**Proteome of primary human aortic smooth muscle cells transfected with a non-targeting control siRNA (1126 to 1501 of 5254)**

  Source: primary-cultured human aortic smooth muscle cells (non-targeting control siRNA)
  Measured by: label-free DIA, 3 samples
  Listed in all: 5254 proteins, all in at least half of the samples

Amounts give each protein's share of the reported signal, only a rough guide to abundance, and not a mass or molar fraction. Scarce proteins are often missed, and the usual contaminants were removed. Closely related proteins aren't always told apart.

| gene | description | share (%) |
| --- | --- | --- |
| CCDC9 | Coiled-coil domain-containing protein 9 | 0.013 |
| PDLIM4 | PDZ and LIM domain protein 4 | 0.013 |
| TOP1 | DNA topoisomerase 1 | 0.013 |
| NAP1L4 | Nucleosome assembly protein 1-like 4 | 0.013 |
| RO60 | RNA-binding protein RO60 | 0.013 |
| ADD3 | Gamma-adducin | 0.013 |
| UQCRB | Cytochrome b-c1 complex subunit 7 | 0.013 |
| UBE2M | NEDD8-conjugating enzyme Ubc12 | 0.013 |
| AIDA | Axin interactor, dorsalization-associated protein | 0.013 |
| GATD1 | Glutamine amidotransferase-like class 1 domain-containing protein 1 | 0.013 |
| IDH3A | Isocitrate dehydrogenase [NAD] subunit alpha, mitochondrial | 0.013 |
| UGGT1 | UDP-glucose:glycoprotein glucosyltransferase 1 | 0.013 |
| RRAS | Ras-related protein R-Ras | 0.013 |
| TANC2 | Protein TANC2 | 0.013 |
| RECQL | ATP-dependent DNA helicase Q1 | 0.013 |
| SCCPDH | Saccharopine dehydrogenase-like oxidoreductase | 0.013 |
| P3H4 | Endoplasmic reticulum protein SC65 | 0.013 |
| KLC1 | Kinesin light chain 1 | 0.013 |
| CAMK2D | Calcium/calmodulin-dependent protein kinase type II subunit delta | 0.013 |
| GET3 | ATPase GET3 | 0.013 |
| ABCE1 | ATP-binding cassette sub-family E member 1 | 0.013 |
| HEXA | Beta-hexosaminidase subunit alpha | 0.013 |
| TRIP10 | Cdc42-interacting protein 4 | 0.013 |
| RRAS2 | Ras-related protein R-Ras2 | 0.013 |
| TPBG | Trophoblast glycoprotein | 0.013 |
| OXCT1 | Succinyl-CoA:3-ketoacid coenzyme A transferase 1, mitochondrial | 0.013 |
| C4BPA | C4b-binding protein alpha chain | 0.013 |
| LAMB1 | Laminin subunit beta-1 | 0.013 |
| CCAR2 | Cell cycle and apoptosis regulator protein 2 | 0.013 |
| AVEN | Cell death regulator Aven | 0.013 |
| SDF4 | 45 kDa calcium-binding protein | 0.013 |
| SNTB2 | Beta-2-syntrophin | 0.013 |
| NECAP1 | Adaptin ear-binding coat-associated protein 1 | 0.013 |
| RPN2 | Dolichyl-diphosphooligosaccharide--protein glycosyltransferase subunit 2 | 0.013 |
| SHMT2 | Serine hydroxymethyltransferase, mitochondrial | 0.013 |
| LARP4 | La-related protein 4 | 0.013 |
| CBX5 | Chromobox protein homolog 5 | 0.013 |
| PSMA8 | Proteasome subunit alpha-type 8 | 0.013 |
| CNDP2 | Cytosolic non-specific dipeptidase | 0.012 |
| AIFM1 | Apoptosis-inducing factor 1, mitochondrial | 0.012 |
| GGCT | Gamma-glutamylcyclotransferase | 0.012 |
| RRP15 | RRP15-like protein | 0.012 |
| FLYWCH2 | FLYWCH family member 2 | 0.012 |
| GAR1 | H/ACA ribonucleoprotein complex subunit 1 | 0.012 |
| SFXN3 | Sideroflexin-3 | 0.012 |
| ACTA1 | Actin, alpha skeletal muscle | 0.012 |
| RTCB | RNA-splicing ligase RtcB homolog | 0.012 |
| BGN | Biglycan | 0.012 |
| SURF4 | Surfeit locus protein 4 | 0.012 |
| DDX21 | Nucleolar RNA helicase 2 | 0.012 |
| LAMTOR2 | Ragulator complex protein LAMTOR2 | 0.012 |
| MBNL1 | Muscleblind-like protein 1 | 0.012 |
| KRT19 | Keratin, type I cytoskeletal 19 | 0.012 |
| SUCLG1 | Succinate--CoA ligase [ADP/GDP-forming] subunit alpha, mitochondrial | 0.012 |
| PRMT5 | Protein arginine N-methyltransferase 5 | 0.012 |
| NPEPPSL1 | Puromycin-sensitive aminopeptidase-like protein | 0.012 |
| WNK1 | Serine/threonine-protein kinase WNK1 | 0.012 |
| IPO4 | Importin-4 | 0.012 |
| NT5C | 5'(3')-deoxyribonucleotidase, cytosolic type | 0.012 |
| TCEAL2 | Transcription elongation factor A protein-like 2 | 0.012 |
| CAPNS2 | Calpain small subunit 2 | 0.012 |
| LRPPRC | Leucine-rich PPR motif-containing protein, mitochondrial | 0.012 |
| U2AF1 | Splicing factor U2AF 35 kDa subunit | 0.012 |
| GPALPP1 | GPALPP motifs-containing protein 1 | 0.012 |
| APEX1 | DNA repair nuclease/redox regulator APEX1 | 0.012 |
| EIF5B | Eukaryotic translation initiation factor 5B | 0.012 |
| RAB41 | Ras-related protein Rab-41 | 0.012 |
| UBA2 | SUMO-activating enzyme subunit 2 | 0.012 |
| SAFB | Scaffold attachment factor B1 | 0.012 |
| MPG | DNA-3-methyladenine glycosylase | 0.012 |
| MLEC | Malectin | 0.012 |
| YBX3 | Y-box-binding protein 3 | 0.012 |
| DDX23 | Probable ATP-dependent RNA helicase DDX23 | 0.012 |
| SPART | Spartin | 0.012 |
| AKR7L | Aflatoxin B1 aldehyde reductase member 4 | 0.012 |
| DYNC1LI2 | Cytoplasmic dynein 1 light intermediate chain 2 | 0.012 |
| GSS | Glutathione synthetase | 0.012 |
| SMS | Spermine synthase | 0.012 |
| Q6ZSR9 | Uncharacterized protein FLJ45252 | 0.012 |
| SRSF9 | Serine/arginine-rich splicing factor 9 | 0.012 |
| IGF2BP2 | Insulin-like growth factor 2 mRNA-binding protein 2 | 0.012 |
| ADSS2 | Adenylosuccinate synthetase isozyme 2 | 0.012 |
| AKR7A3 | Aldo-keto reductase family 7 member A3 | 0.012 |
| ABLIM3 | Actin-binding LIM protein 3 | 0.012 |
| CAV3 | Caveolin-3 | 0.012 |
| LRRFIP1 | Leucine-rich repeat flightless-interacting protein 1 | 0.012 |
| UBE2D3 | Ubiquitin-conjugating enzyme E2 D3 | 0.012 |
| NDUFV1 | NADH dehydrogenase [ubiquinone] flavoprotein 1, mitochondrial | 0.012 |
| ABCC1 | Multidrug resistance-associated protein 1 | 0.012 |
| LMAN2 | Vesicular integral-membrane protein VIP36 | 0.012 |
| UBE2D2 | Ubiquitin-conjugating enzyme E2 D2 | 0.012 |
| SDCBP | Syntenin-1 | 0.012 |
| ARL3 | ADP-ribosylation factor-like protein 3 | 0.012 |
| ARPP19 | cAMP-regulated phosphoprotein 19 | 0.012 |
| PSMD5 | 26S proteasome non-ATPase regulatory subunit 5 | 0.012 |
| EIF3F | Eukaryotic translation initiation factor 3 subunit F | 0.012 |
| LAMTOR1 | Ragulator complex protein LAMTOR1 | 0.012 |
| DHX15 | ATP-dependent RNA helicase DHX15 | 0.012 |
| GART | Trifunctional purine biosynthetic protein adenosine-3 | 0.012 |
| VDAC3 | Non-selective voltage-gated ion channel VDAC3 | 0.012 |
| EIF3E | Eukaryotic translation initiation factor 3 subunit E | 0.012 |
| PRRC2A | Protein PRRC2A | 0.012 |
| TPP1 | Tripeptidyl-peptidase 1 | 0.012 |
| DKC1 | H/ACA ribonucleoprotein complex subunit DKC1 | 0.012 |
| ENO2 | Gamma-enolase | 0.012 |
| COL4A2 | Collagen alpha-2(IV) chain | 0.012 |
| SNU13 | NHP2-like protein 1 | 0.012 |
| SARNP | SAP domain-containing ribonucleoprotein | 0.012 |
| ELOC | Elongin-C | 0.012 |
| CBX1 | Chromobox protein homolog 1 | 0.012 |
| MCM7 | DNA replication licensing factor MCM7 | 0.012 |
| VPS4A | Vacuolar protein sorting-associated protein 4A | 0.012 |
| GNL1 | Guanine nucleotide-binding protein-like 1 | 0.012 |
| CHERP | Calcium homeostasis endoplasmic reticulum protein | 0.012 |
| NNMT | Nicotinamide N-methyltransferase | 0.012 |
| FAP | Prolyl endopeptidase FAP | 0.012 |
| TMEM43 | Transmembrane protein 43 | 0.012 |
| WASL | Actin nucleation-promoting factor WASL | 0.012 |
| AGFG1 | Arf-GAP domain and FG repeat-containing protein 1 | 0.012 |
| DNAJC9 | DnaJ homolog subfamily C member 9 | 0.011 |
| COX7C | Cytochrome c oxidase subunit 7C, mitochondrial | 0.011 |
| RCC2 | Protein RCC2 | 0.011 |
| NAA15 | N-alpha-acetyltransferase 15, NatA auxiliary subunit | 0.011 |
| YLPM1 | YLP motif-containing protein 1 | 0.011 |
| CACNA2D1 | Voltage-dependent calcium channel subunit alpha-2/delta-1 | 0.011 |
| VPS29 | Vacuolar protein sorting-associated protein 29 | 0.011 |
| PEPD | Xaa-Pro dipeptidase | 0.011 |
| S100A4 | Protein S100-A4 | 0.011 |
| ACAA2 | 3-ketoacyl-CoA thiolase, mitochondrial | 0.011 |
| ACADM | Medium-chain specific acyl-CoA dehydrogenase, mitochondrial | 0.011 |
| THBS1 | Thrombospondin-1 | 0.011 |
| PDCD5 | Programmed cell death protein 5 | 0.011 |
| MPZL1 | Myelin protein zero-like protein 1 | 0.011 |
| TCOF1 | Treacle protein | 0.011 |
| PDHA2 | Pyruvate dehydrogenase E1 component subunit alpha, testis-specific form, mitochondrial | 0.011 |
| CSK | Tyrosine-protein kinase CSK | 0.011 |
| TMED5 | Transmembrane emp24 domain-containing protein 5 | 0.011 |
| DDX42 | ATP-dependent RNA helicase DDX42 | 0.011 |
| MYCBP | c-Myc-binding protein | 0.011 |
| PNPT1 | Polyribonucleotide nucleotidyltransferase 1, mitochondrial | 0.011 |
| TRAPPC3 | Trafficking protein particle complex subunit 3 | 0.011 |
| RPS5 | Small ribosomal subunit protein uS7 | 0.011 |
| MRPL13 | Large ribosomal subunit protein uL13m | 0.011 |
| ABHD14B | Putative protein-lysine deacylase ABHD14B | 0.011 |
| MAGED2 | Melanoma-associated antigen D2 | 0.011 |
| CD99 | CD99 antigen | 0.011 |
| ATAD3A | ATPase family AAA domain-containing protein 3A | 0.011 |
| PDE12 | 2',5'-phosphodiesterase 12 | 0.011 |
| RAI14 | Ankycorbin | 0.011 |
| PAIP1 | Polyadenylate-binding protein-interacting protein 1 | 0.011 |
| GNB2 | Guanine nucleotide-binding protein G(I)/G(S)/G(T) subunit beta-2 | 0.011 |
| RAD23A | UV excision repair protein RAD23 homolog A | 0.011 |
| LRRC8C | Volume-regulated anion channel subunit LRRC8C | 0.011 |
| UBA3 | NEDD8-activating enzyme E1 catalytic subunit | 0.011 |
| VPS35 | Vacuolar protein sorting-associated protein 35 | 0.011 |
| SEC61B | Protein transport protein Sec61 subunit beta | 0.011 |
| CHMP4A | Charged multivesicular body protein 4a | 0.011 |
| SELENOM | Selenoprotein M | 0.011 |
| LYPLA1 | Acyl-protein thioesterase 1 | 0.011 |
| GALNT1 | Polypeptide N-acetylgalactosaminyltransferase 1 | 0.011 |
| USP10 | Ubiquitin carboxyl-terminal hydrolase 10 | 0.011 |
| GOPC | Golgi-associated PDZ and coiled-coil motif-containing protein | 0.011 |
| SDHA | Succinate dehydrogenase [ubiquinone] flavoprotein subunit, mitochondrial | 0.011 |
| NOP2 | 28S rRNA (cytosine(4447)-C(5))-methyltransferase | 0.011 |
| PCYT1B | Choline-phosphate cytidylyltransferase B | 0.011 |
| SYNE1 | Nesprin-1 | 0.011 |
| PDCD6 | Programmed cell death protein 6 | 0.011 |
| STRBP | Spermatid perinuclear RNA-binding protein | 0.011 |
| SLC16A1 | Monocarboxylate transporter 1 | 0.011 |
| TTN | Titin | 0.011 |
| MYL9 | Myosin regulatory light polypeptide 9 | 0.011 |
| SERPINB6 | Serpin B6 | 0.011 |
| TUBB3 | Tubulin beta-3 chain | 0.011 |
| FAM3C | Protein FAM3C | 0.011 |
| NUCKS1 | Nuclear ubiquitous casein and cyclin-dependent kinase substrate 1 | 0.011 |
| EDF1 | Endothelial differentiation-related factor 1 | 0.011 |
| MICAL1 | [F-actin]-monooxygenase MICAL1 | 0.011 |
| MYO1B | Unconventional myosin-Ib | 0.011 |
| RAB3GAP2 | Rab3 GTPase-activating protein non-catalytic subunit | 0.011 |
| PPL | Periplakin | 0.011 |
| CDC42EP2 | Cdc42 effector protein 2 | 0.011 |
| CIAO2B | Cytosolic iron-sulfur assembly component 2B | 0.011 |
| RSL1D1 | Ribosomal L1 domain-containing protein 1 | 0.011 |
| ZNF428 | Zinc finger protein 428 | 0.011 |
| GTPBP4 | GTP-binding protein 4 | 0.011 |
| MPRIP | Myosin phosphatase Rho-interacting protein | 0.011 |
| ARFGAP3 | ADP-ribosylation factor GTPase-activating protein 3 | 0.011 |
| GOT1 | Aspartate aminotransferase, cytoplasmic | 0.011 |
| EIF4A3 | Eukaryotic initiation factor 4A-III | 0.011 |
| PBDC1 | Protein PBDC1 | 0.011 |
| SEC61A1 | Protein transport protein Sec61 subunit alpha isoform 1 | 0.011 |
| MTMR6 | Phosphatidylinositol-3,5-bisphosphate 3-phosphatase MTMR6 | 0.011 |
| DLAT | Dihydrolipoyllysine-residue acetyltransferase component of pyruvate dehydrogenase complex, mitochondrial | 0.011 |
| IMPA1 | Inositol monophosphatase 1 | 0.011 |
| STAT1 | Signal transducer and activator of transcription 1-alpha/beta | 0.011 |
| OTUB1 | Ubiquitin thioesterase OTUB1 | 0.011 |
| GPD2 | Glycerol-3-phosphate dehydrogenase, mitochondrial | 0.011 |
| PNN | Pinin | 0.011 |
| FERMT1 | Fermitin family homolog 1 | 0.011 |
| PACSIN2 | Protein kinase C and casein kinase substrate in neurons protein 2 | 0.011 |
| NAPG | Gamma-soluble NSF attachment protein | 0.011 |
| TNFAIP8L3 | Tumor necrosis factor alpha-induced protein 8-like protein 3 | 0.011 |
| PRPF19 | Pre-mRNA-processing factor 19 | 0.011 |
| FAM107B | Protein FAM107B | 0.011 |
| FAM98B | Protein FAM98B | 0.011 |
| CLTB | Clathrin light chain B | 0.011 |
| ITSN1 | Intersectin-1 | 0.011 |
| SERPINE1 | Plasminogen activator inhibitor 1 | 0.011 |
| LRIF1 | Ligand-dependent nuclear receptor-interacting factor 1 | 0.011 |
| RBM4 | RNA-binding protein 4 | 0.011 |
| FUCA1 | Tissue alpha-L-fucosidase | 0.011 |
| USP9X | Ubiquitin carboxyl-terminal hydrolase 9X | 0.011 |
| STT3A | Dolichyl-diphosphooligosaccharide--protein glycosyltransferase subunit STT3A | 0.011 |
| ACAT2 | Acetyl-CoA acetyltransferase, cytosolic | 0.011 |
| PAWR | PRKC apoptosis WT1 regulator protein | 0.011 |
| SEC61A2 | Protein transport protein Sec61 subunit alpha isoform 2 | 0.011 |
| VPS35L | VPS35 endosomal protein-sorting factor-like | 0.011 |
| EIF4E | Eukaryotic translation initiation factor 4E | 0.011 |
| ITGB5 | Integrin beta-5 | 0.011 |
| AKR7A2 | Aflatoxin B1 aldehyde reductase member 2 | 0.011 |
| MAPK3 | Mitogen-activated protein kinase 3 | 0.011 |
| G3BP2 | Ras GTPase-activating protein-binding protein 2 | 0.011 |
| SPTBN2 | Spectrin beta chain, non-erythrocytic 2 | 0.011 |
| USP14 | Ubiquitin carboxyl-terminal hydrolase 14 | 0.01 |
| PSME2 | Proteasome activator complex subunit 2 | 0.01 |
| ISOC1 | Isochorismatase domain-containing protein 1 | 0.01 |
| TMX3 | Protein disulfide-isomerase TMX3 | 0.01 |
| SULT1B1 | Sulfotransferase 1B1 | 0.01 |
| PLPP3 | Phospholipid phosphatase 3 | 0.01 |
| SDHB | Succinate dehydrogenase [ubiquinone] iron-sulfur subunit, mitochondrial | 0.01 |
| CYFIP2 | Cytoplasmic FMR1-interacting protein 2 | 0.01 |
| RPL21 | Large ribosomal subunit protein eL21 | 0.01 |
| PFDN2 | Prefoldin subunit 2 | 0.01 |
| NUP54 | Nucleoporin p54 | 0.01 |
| SNX9 | Sorting nexin-9 | 0.01 |
| ACTR1A | Alpha-centractin | 0.01 |
| SEPTIN11 | Septin-11 | 0.01 |
| SEC23IP | SEC23-interacting protein | 0.01 |
| PRKAA1 | 5'-AMP-activated protein kinase catalytic subunit alpha-1 | 0.01 |
| TFG | Protein TFG | 0.01 |
| PYGM | Glycogen phosphorylase, muscle form | 0.01 |
| BZW2 | eIF5-mimic protein 1 | 0.01 |
| ACBD3 | Golgi resident protein GCP60 | 0.01 |
| UBE2Q2 | Ubiquitin-conjugating enzyme E2 Q2 | 0.01 |
| CD9 | CD9 antigen | 0.01 |
| ASAP2 | Arf-GAP with SH3 domain, ANK repeat and PH domain-containing protein 2 | 0.01 |
| POGLUT2 | Protein O-glucosyltransferase 2 | 0.01 |
| RNF126 | E3 ubiquitin-protein ligase RNF126 | 0.01 |
| ENG | Endoglin | 0.01 |
| PTGR1 | Prostaglandin reductase 1 | 0.01 |
| PSPC1 | Paraspeckle component 1 | 0.01 |
| GLG1 | Golgi apparatus protein 1 | 0.01 |
| CHMP4B | Charged multivesicular body protein 4b | 0.01 |
| EMD | Emerin | 0.01 |
| TOMM70 | Mitochondrial import receptor subunit TOM70 | 0.01 |
| HUWE1 | E3 ubiquitin-protein ligase HUWE1 | 0.01 |
| CAPG | Macrophage-capping protein | 0.01 |
| RBM25 | RNA-binding protein 25 | 0.01 |
| TSPO | Translocator protein | 0.01 |
| SEPTIN8 | Septin-8 | 0.01 |
| LSM7 | U6 snRNA-associated Sm-like protein LSm7 | 0.01 |
| RPL7L1 | Ribosomal protein uL30-like | 0.01 |
| TES | Testin | 0.01 |
| RRP1B | Ribosomal RNA processing protein 1 homolog B | 0.01 |
| SQOR | Sulfide:quinone oxidoreductase, mitochondrial | 0.01 |
| CCN1 | CCN family member 1 | 0.01 |
| MYG1 | MYG1 exonuclease | 0.01 |
| FAM98A | Protein FAM98A | 0.01 |
| PARP4 | Protein mono-ADP-ribosyltransferase PARP4 | 0.01 |
| CDC27 | Cell division cycle protein 27 homolog | 0.01 |
| CCS | Copper chaperone for superoxide dismutase | 0.01 |
| SRP72 | Signal recognition particle subunit SRP72 | 0.01 |
| PRR15 | Proline-rich protein 15 | 0.01 |
| FDXR | NADPH:adrenodoxin oxidoreductase, mitochondrial | 0.01 |
| HNRNPUL1 | Heterogeneous nuclear ribonucleoprotein U-like protein 1 | 0.01 |
| BPGM | Bisphosphoglycerate mutase | 0.01 |
| P3H3 | Prolyl 3-hydroxylase 3 | 0.01 |
| TMPO | Lamina-associated polypeptide 2, isoform alpha | 0.01 |
| TWF2 | Twinfilin-2 | 0.01 |
| CBS | Cystathionine beta-synthase | 0.01 |
| GNL3 | Guanine nucleotide-binding protein-like 3 | 0.01 |
| CAD | Multifunctional protein CAD | 0.01 |
| PSMD3 | 26S proteasome non-ATPase regulatory subunit 3 | 0.01 |
| HIP1R | Huntingtin-interacting protein 1-related protein | 0.0099 |
| NUP107 | Nuclear pore complex protein Nup107 | 0.0099 |
| AK3 | GTP:AMP phosphotransferase AK3, mitochondrial | 0.0099 |
| EIF2B4 | Translation initiation factor eIF2B subunit delta | 0.0099 |
| PML | Protein PML | 0.0099 |
| TRAPPC12 | Trafficking protein particle complex subunit 12 | 0.0099 |
| NUTF2 | Nuclear transport factor 2 | 0.0099 |
| ENOPH1 | Enolase-phosphatase E1 | 0.0099 |
| RAB6B | Ras-related protein Rab-6B | 0.0099 |
| GATAD2A | Transcriptional repressor p66-alpha | 0.0098 |
| CRKL | Crk-like protein | 0.0098 |
| PSMD14 | 26S proteasome non-ATPase regulatory subunit 14 | 0.0098 |
| AKT1S1 | Proline-rich AKT1 substrate 1 | 0.0098 |
| EDC4 | Enhancer of mRNA-decapping protein 4 | 0.0098 |
| RIN1 | Ras and Rab interactor 1 | 0.0098 |
| RPS27A | Ubiquitin-ribosomal protein eS31 fusion protein | 0.0098 |
| DDX6 | Probable ATP-dependent RNA helicase DDX6 | 0.0098 |
| STOML2 | Stomatin-like protein 2, mitochondrial | 0.0098 |
| CCDC80 | Coiled-coil domain-containing protein 80 | 0.0098 |
| IDH2 | Isocitrate dehydrogenase [NADP], mitochondrial | 0.0098 |
| MRPL50 | Large ribosomal subunit protein mL50 | 0.0098 |
| EPB41L3 | Band 4.1-like protein 3 | 0.0098 |
| EPS15 | Epidermal growth factor receptor substrate 15 | 0.0098 |
| PSMB5 | Proteasome subunit beta type-5 | 0.0098 |
| MACF1 | Microtubule-actin cross-linking factor 1, isoforms 1/2/3/4/5 | 0.0097 |
| LAMA5 | Laminin subunit alpha-5 | 0.0097 |
| SNRPD1 | Small nuclear ribonucleoprotein Sm D1 | 0.0097 |
| SEC24C | Protein transport protein Sec24C | 0.0097 |
| STRIP1 | Striatin-interacting protein 1 | 0.0097 |
| RPS29 | Small ribosomal subunit protein uS14 | 0.0097 |
| RDX | Radixin | 0.0097 |
| KGD4 | Alpha-ketoglutarate dehydrogenase component 4 | 0.0097 |
| MYDGF | Myeloid-derived growth factor | 0.0097 |
| AP2A1 | AP-2 complex subunit alpha-1 | 0.0097 |
| TMED4 | Transmembrane emp24 domain-containing protein 4 | 0.0097 |
| ECHS1 | Enoyl-CoA hydratase, mitochondrial | 0.0097 |
| GAPVD1 | GTPase-activating protein and VPS9 domain-containing protein 1 | 0.0097 |
| LNPK | Endoplasmic reticulum junction formation protein lunapark | 0.0097 |
| NXN | Nucleoredoxin | 0.0097 |
| RRS1 | Ribosome biogenesis regulatory protein homolog | 0.0096 |
| PPP2R2A | Serine/threonine-protein phosphatase 2A 55 kDa regulatory subunit B alpha isoform | 0.0096 |
| NDUFS1 | NADH-ubiquinone oxidoreductase 75 kDa subunit, mitochondrial | 0.0096 |
| NMT1 | Glycylpeptide N-tetradecanoyltransferase 1 | 0.0096 |
| IK | Protein Red | 0.0096 |
| PCYT1A | Choline-phosphate cytidylyltransferase A | 0.0096 |
| PRCP | Lysosomal Pro-X carboxypeptidase | 0.0096 |
| TCIRG1 | V-type proton ATPase 116 kDa subunit a 3 | 0.0096 |
| MTHFD1L | Monofunctional C1-tetrahydrofolate synthase, mitochondrial | 0.0096 |
| SNX2 | Sorting nexin-2 | 0.0096 |
| LETM1 | Mitochondrial proton/calcium exchanger protein | 0.0096 |
| ECHDC1 | Ethylmalonyl-CoA decarboxylase | 0.0096 |
| STUB1 | E3 ubiquitin-protein ligase CHIP | 0.0096 |
| MRRF | Ribosome-recycling factor, mitochondrial | 0.0095 |
| NPTN | Neuroplastin | 0.0095 |
| OCIAD1 | OCIA domain-containing protein 1 | 0.0095 |
| MRC2 | C-type mannose receptor 2 | 0.0095 |
| RBBP7 | Histone-binding protein RBBP7 | 0.0095 |
| BUD31 | Protein BUD31 homolog | 0.0095 |
| NDUFB7 | NADH dehydrogenase [ubiquinone] 1 beta subcomplex subunit 7 | 0.0095 |
| IGF2BP1 | Insulin-like growth factor 2 mRNA-binding protein 1 | 0.0095 |
| SRRM1 | Serine/arginine repetitive matrix protein 1 | 0.0094 |
| MRPL49 | Large ribosomal subunit protein mL49 | 0.0094 |
| FKBP8 | Peptidyl-prolyl cis-trans isomerase FKBP8 | 0.0094 |
| PGAM5 | Serine/threonine-protein phosphatase PGAM5, mitochondrial | 0.0094 |
| PAPSS1 | Bifunctional 3'-phosphoadenosine 5'-phosphosulfate synthase 1 | 0.0094 |
| NSUN2 | RNA cytosine C(5)-methyltransferase NSUN2 | 0.0093 |
| GLOD4 | Glyoxalase domain-containing protein 4 | 0.0093 |
| RHOG | Rho-related GTP-binding protein RhoG | 0.0093 |
| BCAP31 | B-cell receptor-associated protein 31 | 0.0093 |
| ATP6V1A | V-type proton ATPase catalytic subunit A | 0.0093 |
| BLVRA | Biliverdin reductase A | 0.0093 |
| HGH1 | Protein HGH1 homolog | 0.0092 |
| PCOLCE | Procollagen C-endopeptidase enhancer 1 | 0.0092 |
| CYB5A | Cytochrome b5 | 0.0092 |
| RBM12 | RNA-binding protein 12 | 0.0092 |
| TGFB1I1 | Transforming growth factor beta-1-induced transcript 1 protein | 0.0092 |
| HEMK2 | Methyltransferase HEMK2 | 0.0092 |
| FAF1 | FAS-associated factor 1 | 0.0092 |
| RBMS3 | RNA-binding motif, single-stranded-interacting protein 3 | 0.0092 |
| SLC2A1 | Solute carrier family 2, facilitated glucose transporter member 1 | 0.0091 |
| MAP2K1 | Dual specificity mitogen-activated protein kinase kinase 1 | 0.0091 |
| TXLNA | Alpha-taxilin | 0.0091 |
| CYFIP1 | Cytoplasmic FMR1-interacting protein 1 | 0.0091 |
| PMP2 | Myelin P2 protein | 0.0091 |
| ERLEC1 | Endoplasmic reticulum lectin 1 | 0.0091 |
| PPFIBP1 | Liprin-beta-1 | 0.0091 |
| EMC2 | ER membrane protein complex subunit 2 | 0.0091 |
| RCN2 | Reticulocalbin-2 | 0.0091 |
| SNAP29 | Synaptosomal-associated protein 29 | 0.009 |
| GSK3B | Glycogen synthase kinase-3 beta | 0.009 |
| MCTS1 | Malignant T-cell-amplified sequence 1 | 0.009 |
| DDR2 | Discoidin domain-containing receptor 2 | 0.009 |
| DDAH2 | Putative hydrolase DDAH2 | 0.009 |